**gpx9 (Glutathione peroxidase), Danio rerio [F1QTD7]**

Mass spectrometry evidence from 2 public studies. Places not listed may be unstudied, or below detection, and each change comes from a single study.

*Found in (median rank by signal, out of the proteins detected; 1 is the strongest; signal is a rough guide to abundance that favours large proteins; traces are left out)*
eye	rank 970 of 2700 (1 study)

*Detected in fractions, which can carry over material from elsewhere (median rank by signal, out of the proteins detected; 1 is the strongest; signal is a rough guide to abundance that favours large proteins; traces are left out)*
lens, nucleus	rank 80 of 1500 (1 study)
lens, cortex	rank 100 of 1600 (1 study)